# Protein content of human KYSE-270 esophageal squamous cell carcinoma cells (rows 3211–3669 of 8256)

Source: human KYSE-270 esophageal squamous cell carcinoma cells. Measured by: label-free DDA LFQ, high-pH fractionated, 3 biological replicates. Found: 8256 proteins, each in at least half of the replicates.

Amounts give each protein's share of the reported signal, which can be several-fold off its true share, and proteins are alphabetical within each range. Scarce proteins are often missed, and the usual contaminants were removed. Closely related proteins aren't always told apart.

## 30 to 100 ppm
* ABCB10, ATP-binding cassette sub-family B member 10, mitochondrial
* ACTR1B, Beta-centractin
* AIFM2, Ferroptosis suppressor protein 1
* AK1, Adenylate kinase isoenzyme 1
* ALG1, Chitobiosyldiphosphodolichol beta-mannosyltransferase
* ANP32E, Acidic leucine-rich nuclear phosphoprotein 32 family member E
* ANXA3, Annexin A3
* ARL2, ADP-ribosylation factor-like protein 2
* ASS1, Argininosuccinate synthase
* ATAD5, ATPase family AAA domain-containing protein 5
* ATP5F1EP2/ATP5F1E, ATP synthase subunit epsilon-like protein, mitochondrial
* ATPAF2, ATP synthase mitochondrial F1 complex assembly factor 2
* AUH, Methylglutaconyl-CoA hydratase, mitochondrial
* AURKA, Aurora kinase A
* BCR, Breakpoint cluster region protein
* BRD7, Bromodomain-containing protein 7
* CAB39, Calcium-binding protein 39
* CANT1, Soluble calcium-activated nucleotidase 1
* CARHSP1, Calcium-regulated heat-stable protein 1
* CCDC90B, Coiled-coil domain-containing protein 90B, mitochondrial
* CCNT1, Cyclin-T1
* CD40, Tumor necrosis factor receptor superfamily member 5
* CDC42EP1, Cdc42 effector protein 1
* CDK13, Cyclin-dependent kinase 13
* CDK4, Cyclin-dependent kinase 4
* CHCHD2/CHCHD2P9, Coiled-coil-helix-coiled-coil-helix domain-containing protein 2
* COG5, Conserved oligomeric Golgi complex subunit 5
* COQ3, Ubiquinone biosynthesis O-methyltransferase, mitochondrial
* CYB5A, Cytochrome b5
* CYBA, Cytochrome b-245 light chain
* CYP2S1, Cytochrome P450 2S1
* DDR1, Epithelial discoidin domain-containing receptor 1
* DHX40, Probable ATP-dependent RNA helicase DHX40
* DNASE2, Deoxyribonuclease-2-alpha
* DSC2, Desmocollin-2
* DTYMK, Thymidylate kinase
* ELF1, ETS-related transcription factor Elf-1
* ENPP1, Ectonucleotide pyrophosphatase/phosphodiesterase family member 1
* ERBB2, Receptor tyrosine-protein kinase erbB-2
* ERBIN, Erbin
* FAM210A, Protein FAM210A
* FARP1, FERM, ARHGEF and pleckstrin domain-containing protein 1
* FN3KRP, Ketosamine-3-kinase
* FOXRED1, FAD-dependent oxidoreductase domain-containing protein 1
* FUCA2, Plasma alpha-L-fucosidase
* GALNS, N-acetylgalactosamine-6-sulfatase
* GATB, Glutamyl-tRNA(Gln) amidotransferase subunit B, mitochondrial
* GCC1, GRIP and coiled-coil domain-containing protein 1
* GOSR1, Golgi SNAP receptor complex member 1
* GPHN, Gephyrin
* GSPT2, Eukaryotic peptide chain release factor GTP-binding subunit ERF3B
* HEATR3, HEAT repeat-containing protein 3
* HECTD1, E3 ubiquitin-protein ligase HECTD1
* HELZ2, 3'-5' exoribonuclease HELZ2
* HSPA12A, Heat shock 70 kDa protein 12A
* HSPBP1, Hsp70-binding protein 1
* HTATIP2, Protein HTATIP2
* ILK, Scaffold protein ILK
* ILKAP, Integrin-linked kinase-associated serine/threonine phosphatase 2C
* INSR, Insulin receptor
* KHDRBS3, KH domain-containing, RNA-binding, signal transduction-associated protein 3
* KIF20A, Kinesin-like protein KIF20A
* KIF21A, Kinesin-like protein KIF21A
* LETMD1, LETM1 domain-containing protein 1
* LPL, Lipoprotein lipase
* LYRM7, Complex III assembly factor LYRM7
* MLF2, Myeloid leukemia factor 2
* MOB3A, MOB kinase activator 3A
* MRPL33, Large ribosomal subunit protein bL33m
* MRPL34, Large ribosomal subunit protein bL34m
* MRPL55, Large ribosomal subunit protein mL55
* MTARC2, Mitochondrial amidoxime reducing component 2
* MTG1, Mitochondrial ribosome-associated GTPase 1
* NCAPD3, Condensin-2 complex subunit D3
* NDRG3, Protein NDRG3
* NDUFB11, NADH dehydrogenase [ubiquinone] 1 beta subcomplex subunit 11, mitochondrial
* NDUFB6, NADH dehydrogenase [ubiquinone] 1 beta subcomplex subunit 6
* NDUFC2/NDUFC2-KCTD14, NADH dehydrogenase [ubiquinone] 1 subunit C2
* NIPSNAP1, Protein NipSnap homolog 1
* NKAP, NF-kappa-B-activating protein
* NOP9, Nucleolar protein 9
* NT5DC1, 5'-nucleotidase domain-containing protein 1
* ODR4, Protein odr-4 homolog
* OGFOD1, Prolyl 3-hydroxylase OGFOD1
* OSBPL3, Oxysterol-binding protein-related protein 3
* OSTF1, Osteoclast-stimulating factor 1
* PCID2, PCI domain-containing protein 2
* PCYOX1L, Prenylcysteine oxidase 1-like
* PEPD, Xaa-Pro dipeptidase
* PFDN1, Prefoldin subunit 1
* PGM3, Phosphoacetylglucosamine mutase
* PIN4, Peptidyl-prolyl cis-trans isomerase NIMA-interacting 4
* PLLP, Plasmolipin
* POLR1F, DNA-directed RNA polymerase I subunit RPA43
* POLR3C, DNA-directed RNA polymerase III subunit RPC3
* PPIL2, RING-type E3 ubiquitin-protein ligase PPIL2
* PPP1R13L, RelA-associated inhibitor
* PRDM2, PR domain zinc finger protein 2
* PRMT3, Protein arginine N-methyltransferase 3
* PRPF38B, Pre-mRNA-splicing factor 38B
* PRRC1, Protein PRRC1
* PSMD9, 26S proteasome non-ATPase regulatory subunit 9
* PXN, Paxillin
* RAB22A, Ras-related protein Rab-22A
* RAD23A, UV excision repair protein RAD23 homolog A
* RBBP5, Retinoblastoma-binding protein 5
* RBM33, RNA-binding protein 33
* RBMXL1, RNA binding motif protein, X-linked-like-1
* RCC1L, RCC1-like G exchanging factor-like protein
* RHOT1, Mitochondrial Rho GTPase 1
* RPL37A, Large ribosomal subunit protein eL43
* RPRD1A, Regulation of nuclear pre-mRNA domain-containing protein 1A
* RPS19BP1, Active regulator of SIRT1
* RPUSD2, Pseudouridylate synthase RPUSD2
* RRP8, Ribosomal RNA-processing protein 8
* RSU1, Ras suppressor protein 1
* SAMD1, Sterile alpha motif domain-containing protein 1
* SAR1B, Small COPII coat GTPase SAR1B
* SCYL1, N-terminal kinase-like protein
* SCYL2, SCY1-like protein 2
* SEC24B, Protein transport protein Sec24B
* SEMA4B, Semaphorin-4B
* SGTA, Small glutamine-rich tetratricopeptide repeat-containing protein alpha
* SH3GL1, Endophilin-A2
* SHPRH, E3 ubiquitin-protein ligase SHPRH
* SIL1, Nucleotide exchange factor SIL1
* SIPA1L1, Signal-induced proliferation-associated 1-like protein 1
* SLC25A19, Mitochondrial thiamine pyrophosphate carrier
* SLC25A29, Mitochondrial basic amino acids transporter
* SLC29A1, Equilibrative nucleoside transporter 1
* SLC35E1, Solute carrier family 35 member E1
* SLC35F2, Solute carrier family 35 member F2
* SLC39A10, Zinc transporter ZIP10
* SNCB, Beta-synuclein
* SP100, Nuclear autoantigen Sp-100
* SRI, Sorcin
* STAMBP, STAM-binding protein
* STON2, Stonin-2
* SUOX, Sulfite oxidase, mitochondrial
* SYF2, Pre-mRNA-splicing factor SYF2
* TAMM41, Phosphatidate cytidylyltransferase, mitochondrial
* TBCA, Tubulin-specific chaperone A
* TMEM131, Transmembrane protein 131
* TMEM70, Transmembrane protein 70, mitochondrial
* TMF1, TATA element modulatory factor
* TNIK, TRAF2 and NCK-interacting protein kinase
* TOM1L2, TOM1-like protein 2
* TRIM24, Transcription intermediary factor 1-alpha
* TSPAN14, Tetraspanin-14
* TUT1, Speckle targeted PIP5K1A-regulated poly(A) polymerase
* TXLNG, Gamma-taxilin
* TXNDC9, Thioredoxin domain-containing protein 9
* UBA3, NEDD8-activating enzyme E1 catalytic subunit
* UBE3A, Ubiquitin-protein ligase E3A
* UCK2, Uridine-cytidine kinase 2
* VPS4A, Vacuolar protein sorting-associated protein 4A
* WDR26, WD repeat-containing protein 26
* WDR70, WD repeat-containing protein 70
* ZC3H15, Zinc finger CCCH domain-containing protein 15
* ZNRD2, Protein ZNRD2

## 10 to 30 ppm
* AARSD1, Alanyl-tRNA editing protein Aarsd1
* ABLIM1, Actin-binding LIM protein 1
* ABR, Active breakpoint cluster region-related protein
* ACOX3, Peroxisomal acyl-coenzyme A oxidase 3
* ACSF2, Medium-chain acyl-CoA ligase ACSF2, mitochondrial
* ACSS2, Acetyl-coenzyme A synthetase, cytoplasmic
* ACTR10, Actin-related protein 10
* AGGF1, Angiogenic factor with G patch and FHA domains 1
* AMFR, E3 ubiquitin-protein ligase AMFR
* ANKRD17, Ankyrin repeat domain-containing protein 17
* ANO10, Anoctamin-10
* ANO6, Anoctamin-6
* AP1M2, AP-1 complex subunit mu-2
* APPL2, DCC-interacting protein 13-beta
* ARID4A, AT-rich interactive domain-containing protein 4A
* ATP1B1, Sodium/potassium-transporting ATPase subunit beta-1
* ATP5IF1, ATPase inhibitor, mitochondrial
* ATP5MJ, ATP synthase F(0) complex subunit j, mitochondrial
* ATP5PF, ATP synthase peripheral stalk subunit F6, mitochondrial
* ATXN2, Ataxin-2
* B3GAT3, Galactosylgalactosylxylosylprotein 3-beta-glucuronosyltransferase 3
* BAX, Apoptosis regulator BAX
* BCKDK, Branched-chain alpha-ketoacid dehydrogenase kinase
* BCL10, B-cell lymphoma/leukemia 10
* BCL7C, B-cell CLL/lymphoma 7 protein family member C
* BDH2, Dehydrogenase/reductase SDR family member 6
* BRD8, Bromodomain-containing protein 8
* BST2, Bone marrow stromal antigen 2
* BUD23, 18S rRNA (guanine-N(7))-methyltransferase
* BUD31, Protein BUD31 homolog
* C2CD5, C2 domain-containing protein 5
* C5orf22, UPF0489 protein C5orf22
* CASZ1, Zinc finger protein castor homolog 1
* CBR4, 3-oxoacyl-[acyl-carrier-protein] reductase
* CBX2, Chromobox protein homolog 2
* CCDC134, Coiled-coil domain-containing protein 134
* CCDC22, Coiled-coil domain-containing protein 22
* CCDC43, Coiled-coil domain-containing protein 43
* CCDC59, Thyroid transcription factor 1-associated protein 26
* CCNL1, Cyclin-L1
* CD151, CD151 antigen
* CDC16, Cell division cycle protein 16 homolog
* CDC20, Cell division cycle protein 20 homolog
* CDC42EP4, Cdc42 effector protein 4
* CDH11, Cadherin-11
* CEP97, Centrosomal protein of 97 kDa
* CFAP20, Cilia- and flagella-associated protein 20
* CFDP1, Craniofacial development protein 1
* CHAF1A, Chromatin assembly factor 1 subunit A
* CHAF1B, Chromatin assembly factor 1 subunit B
* CIP2A, Protein CIP2A
* CNOT9, CCR4-NOT transcription complex subunit 9
* COL4A2, Collagen alpha-2(IV) chain
* COL7A1, Collagen alpha-1(VII) chain
* COMMD9, COMM domain-containing protein 9
* COPS8, COP9 signalosome complex subunit 8
* CRK, Adapter molecule crk
* CSNK1D, Casein kinase I isoform delta
* CSTB, Cystatin-B
* CTDSPL2, CTD small phosphatase-like protein 2
* DCPS, m7GpppX diphosphatase
* DCTPP1, dCTP pyrophosphatase 1
* DDB2, DNA damage-binding protein 2
* DENR, Density-regulated protein
* DFFB, DNA fragmentation factor subunit beta
* DGCR8, Microprocessor complex subunit DGCR8
* DHRS3, Short-chain dehydrogenase/reductase 3
* DNAJC16, DnaJ homolog subfamily C member 16
* DNAJC19, Mitochondrial import inner membrane translocase subunit TIM14
* DPY19L1, Protein C-mannosyl-transferase DPY19L1
* DTNB, Dystrobrevin beta
* DUSP12, Dual specificity protein phosphatase 12
* EARS2, Nondiscriminating glutamyl-tRNA synthetase EARS2, mitochondrial
* EEPD1, Endonuclease/exonuclease/phosphatase family domain-containing protein 1
* EHMT1, Histone-lysine N-methyltransferase EHMT1
* ELMOD2, ELMO domain-containing protein 2
* EML2, Echinoderm microtubule-associated protein-like 2
* EMSY, BRCA2-interacting transcriptional repressor EMSY
* EPB41L5, Band 4.1-like protein 5
* ESRP2, Epithelial splicing regulatory protein 2
* ESRRA, Steroid hormone receptor ERR1
* EXOC8, Exocyst complex component 8
* EYA3, Protein phosphatase EYA3
* FAAH, Fatty-acid amide hydrolase 1
* FAM20B, Glycosaminoglycan xylosylkinase
* FBLN1, Fibulin-1
* FBXL18, F-box/LRR-repeat protein 18
* FGD4, FYVE, RhoGEF and PH domain-containing protein 4
* FGF12/FGF14, Fibroblast growth factor 12
* FLI1, Friend leukemia integration 1 transcription factor
* FTH1, Ferritin heavy chain
* FTO, Alpha-ketoglutarate-dependent dioxygenase FTO
* GHDC, GH3 domain-containing protein
* GID8, Glucose-induced degradation protein 8 homolog
* GLE1, mRNA export factor GLE1
* GLMN, Glomulin
* GNA11, Guanine nucleotide-binding protein subunit alpha-11
* GPAA1, GPI-anchor transamidase component GPAA1
* GRB2, Growth factor receptor-bound protein 2
* GTF2H2C, General transcription factor IIH subunit 2-like protein
* GYG1, Glycogenin-1
* H3C15, Histone H3.2
* HARS2, Histidine--tRNA ligase, mitochondrial
* HAX1, HCLS1-associated protein X-1
* HEATR5B, HEAT repeat-containing protein 5B
* HLA-DRA, HLA class II histocompatibility antigen, DR alpha chain
* HMCES, Abasic site processing protein HMCES
* HMG20A, High mobility group protein 20A
* HOOK2, Protein Hook homolog 2
* HS1BP3, HCLS1-binding protein 3
* HSDL1, Inactive hydroxysteroid dehydrogenase-like protein 1
* INTS12, Integrator complex subunit 12
* IPO8, Importin-8
* IRF2BP1, Interferon regulatory factor 2-binding protein 1
* ISG15, Ubiquitin-like protein ISG15
* ISYNA1, Inositol-3-phosphate synthase 1
* ITGA5, Integrin alpha-5
* JMJD6, Bifunctional arginine demethylase and lysyl-hydroxylase JMJD6
* KANK2, KN motif and ankyrin repeat domain-containing protein 2
* KDF1, Keratinocyte differentiation factor 1
* KDM4B, Lysine-specific demethylase 4B
* KIAA1217, Sickle tail protein homolog
* KIAA1671, Uncharacterized protein KIAA1671
* KPNA1, Importin subunit alpha-5
* KRAS, GTPase KRas
* LENG8, Leukocyte receptor cluster member 8
* LIAS, Lipoyl synthase, mitochondrial
* LPCAT2, Lysophosphatidylcholine acyltransferase 2
* LSM1, U6 snRNA-associated Sm-like protein LSm1
* LYPLA2, Acyl-protein thioesterase 2
* LZIC, Protein LZIC
* LZTFL1, Leucine zipper transcription factor-like protein 1
* MAP1S, Microtubule-associated protein 1S
* MAP2K2, Dual specificity mitogen-activated protein kinase kinase 2
* MAPK13, Mitogen-activated protein kinase 13
* MAU2, MAU2 chromatid cohesion factor homolog
* MED8, Mediator of RNA polymerase II transcription subunit 8
* MEN1, Menin
* METTL15, 12S rRNA N(4)-cytidine methyltransferase METTL15
* METTL16, RNA N(6)-adenosine-methyltransferase METTL16
* MIS18BP1, Mis18-binding protein 1
* MLYCD, Malonyl-CoA decarboxylase, mitochondrial
* MMTAG2, Multiple myeloma tumor-associated protein 2
* MOCS3, Adenylyltransferase and sulfurtransferase MOCS3
* MPP1, 55 kDa erythrocyte membrane protein
* MRI1, Methylthioribose-1-phosphate isomerase
* MRPL17, Large ribosomal subunit protein bL17m
* MRPL2, Large ribosomal subunit protein uL2m
* MRPL27, Large ribosomal subunit protein bL27m
* MRPL32, Large ribosomal subunit protein bL32m
* MRPL42, Large ribosomal subunit protein mL42
* MRPS15, Small ribosomal subunit protein uS15m
* MRPS33, Small ribosomal subunit protein mS33
* MT-ND1, NADH-ubiquinone oxidoreductase chain 1
* MTERF3, Transcription termination factor 3, mitochondrial
* MTX2, Metaxin-2
* MYLK, Myosin light chain kinase, smooth muscle
* MYORG, Myogenesis-regulating glycosidase
* NCK1, SH2/SH3 adapter protein NCK1
* NDC80, Kinetochore protein NDC80 homolog
* NDE1, Nuclear distribution protein nudE homolog 1
* NDUFAF3, NADH dehydrogenase [ubiquinone] 1 alpha subcomplex assembly factor 3
* NDUFB3, NADH dehydrogenase [ubiquinone] 1 beta subcomplex subunit 3
* NEDD8, Ubiquitin-like protein NEDD8
* NEMF, Ribosome quality control complex subunit NEMF
* NEPRO, Nucleolus and neural progenitor protein
* NFKB2, Nuclear factor NF-kappa-B p100 subunit
* NFXL1, NF-X1-type zinc finger protein NFXL1
* NOA1, Nitric oxide-associated protein 1
* NOSIP, Nitric oxide synthase-interacting protein
* NOVA2, RNA-binding protein Nova-2
* NSD2, Histone-lysine N-methyltransferase NSD2
* NSD3, Histone-lysine N-methyltransferase NSD3
* NSL1, Kinetochore-associated protein NSL1 homolog
* NSUN4, 5-cytosine rRNA methyltransferase NSUN4
* NT5C, 5'(3')-deoxyribonucleotidase, cytosolic type
* NXN, Nucleoredoxin
* OMA1, Metalloendopeptidase OMA1, mitochondrial
* OTUD6B, Deubiquitinase OTUD6B
* PAIP1, Polyadenylate-binding protein-interacting protein 1
* PATL1, Protein PAT1 homolog 1
* PAWR, PRKC apoptosis WT1 regulator protein
* PDCL3, Phosducin-like protein 3
* PDK1, [Pyruvate dehydrogenase (acetyl-transferring)] kinase isozyme 1, mitochondrial
* PFDN4, Prefoldin subunit 4
* PFKFB2, 6-phosphofructo-2-kinase/fructose-2,6-bisphosphatase 2
* PHF2, Lysine-specific demethylase PHF2
* PIGO, GPI ethanolamine phosphate transferase 3, catalytic subunit
* PIH1D1, PIH1 domain-containing protein 1
* PLCG1, 1-phosphatidylinositol 4,5-bisphosphate phosphodiesterase gamma-1
* PLPP6, Polyisoprenoid diphosphate/phosphate phosphohydrolase PLPP6
* PMS2, Mismatch repair endonuclease PMS2
* PODXL, Podocalyxin
* POLB, DNA polymerase beta
* POLR1D, DNA-directed RNA polymerases I and III subunit RPAC2
* PPCS, Phosphopantothenate--cysteine ligase
* PPHLN1, Periphilin-1
* PPIL1, Peptidyl-prolyl cis-trans isomerase-like 1
* PPP2R5C, Serine/threonine-protein phosphatase 2A 56 kDa regulatory subunit gamma isoform
* PRPF39, Pre-mRNA-processing factor 39
* PTDSS1, Phosphatidylserine synthase 1
* PTPA, Serine/threonine-protein phosphatase 2A activator
* PTPN11, Tyrosine-protein phosphatase non-receptor type 11
* RAB11FIP5, Rab11 family-interacting protein 5
* RAB12, Ras-related protein Rab-12
* RAB3B, Ras-related protein Rab-3B
* RAB5A, Ras-related protein Rab-5A
* RAB9A, Ras-related protein Rab-9A
* RANBP9, Ran-binding protein 9
* RBM5, RNA-binding protein 5
* RBM7, RNA-binding protein 7
* RBPJ, Recombining binding protein suppressor of hairless
* RETREG3, Reticulophagy regulator 3
* RHOC, Rho-related GTP-binding protein RhoC
* RPS6KA4, Ribosomal protein S6 kinase alpha-4
* RRP36, Ribosomal RNA processing protein 36 homolog
* RSBN1, Lysine-specific demethylase 9
* RTN4IP1, NAD(P)H oxidoreductase RTN4IP1, mitochondrial
* RUSF1, RUS family member 1
* RXRB, Retinoic acid receptor RXR-beta
* SAAL1, Protein SAAL1
* SAMD9, Sterile alpha motif domain-containing protein 9
* SCAMP2, Secretory carrier-associated membrane protein 2
* SCARB2, Lysosome membrane protein 2
* SCPEP1, Retinoid-inducible serine carboxypeptidase
* SDHAF2, Succinate dehydrogenase assembly factor 2, mitochondrial
* SENP3, Sentrin-specific protease 3
* SEPHS1, Selenide, water dikinase 1
* SERPINB6, Serpin B6
* SHROOM2, Protein Shroom2
* SIRPA/SIRPB1, Tyrosine-protein phosphatase non-receptor type substrate 1
* SKIC2, Superkiller complex protein 2
* SLC16A3, Monocarboxylate transporter 4
* SLC1A3, Excitatory amino acid transporter 1
* SLC25A17, Peroxisomal membrane protein PMP34
* SLC27A3, Long-chain fatty acid transport protein 3
* SLC27A6, Long-chain fatty acid transport protein 6
* SLC2A3/SLC2A14, Solute carrier family 2, facilitated glucose transporter member 3
* SLC30A1, Proton-coupled zinc antiporter SLC30A1
* SLFN5, Schlafen family member 5
* SLU7, Pre-mRNA-splicing factor SLU7
* SMG1, Serine/threonine-protein kinase SMG1
* SNRPG/SNRPGP15, Small nuclear ribonucleoprotein G
* SNTB2, Beta-2-syntrophin
* SP1, Transcription factor Sp1
* SPAG5, Sperm-associated antigen 5
* SPART, Spartin
* SPCS1, Signal peptidase complex subunit 1
* SPCS3, Signal peptidase complex subunit 3
* SPTY2D1, Protein SPT2 homolog
* SQOR, Sulfide:quinone oxidoreductase, mitochondrial
* STIM1, Stromal interaction molecule 1
* STK4, Serine/threonine-protein kinase 4
* STMN2, Stathmin-2
* SUDS3, Sin3 histone deacetylase corepressor complex component SDS3
* SUPT4H1, Transcription elongation factor SPT4
* SURF4, Surfeit locus protein 4
* TAB1, TGF-beta-activated kinase 1 and MAP3K7-binding protein 1
* TAF10, Transcription initiation factor TFIID subunit 10
* TBC1D9B, TBC1 domain family member 9B
* TBCB, Tubulin-folding cofactor B
* TFCP2, Alpha-globin transcription factor CP2
* THOC7, THO complex subunit 7
* THOP1, Thimet oligopeptidase
* TIMP1, Metalloproteinase inhibitor 1
* TIPRL, TIP41-like protein
* TKFC, Triokinase/FMN cyclase
* TLN2, Talin-2
* TMEM209, Transmembrane protein 209
* TMSB10, Thymosin beta-10
* TNFRSF8, Tumor necrosis factor receptor superfamily member 8
* TOLLIP, Toll-interacting protein
* TOR1B, Torsin-1B
* TP53RK, EKC/KEOPS complex subunit TP53RK
* TUBGCP3, Gamma-tubulin complex component 3
* TWSG1, Twisted gastrulation protein homolog 1
* UCHL3, Ubiquitin carboxyl-terminal hydrolase isozyme L3
* ULBP2/RAET1G/RAET1L, UL16-binding protein 2
* UPF3B, Regulator of nonsense transcripts 3B
* UPP1, Uridine phosphorylase 1
* USP1, Ubiquitin carboxyl-terminal hydrolase 1
* USP33, Ubiquitin carboxyl-terminal hydrolase 33
* USP34, Ubiquitin carboxyl-terminal hydrolase 34
* USP47, Ubiquitin carboxyl-terminal hydrolase 47
* VANGL1, Vang-like protein 1
* VMA22, Vacuolar ATPase assembly protein VMA22
* VPS52, Vacuolar protein sorting-associated protein 52 homolog
* VPS53, Vacuolar protein sorting-associated protein 53 homolog
* WASHC4, WASH complex subunit 4
* WDFY1, WD repeat and FYVE domain-containing protein 1
* WDR6, tRNA (34-2'-O)-methyltransferase regulator WDR6
* WNK1, Serine/threonine-protein kinase WNK1
* YAP1, Transcriptional coactivator YAP1
* YIPF3, Protein YIPF3
* ZBTB7A, Zinc finger and BTB domain-containing protein 7A
* ZMYM1, Zinc finger MYM-type protein 1
* ZNF384, Zinc finger protein 384
* ZNF462, Zinc finger protein 462
* ZNF830, Zinc finger protein 830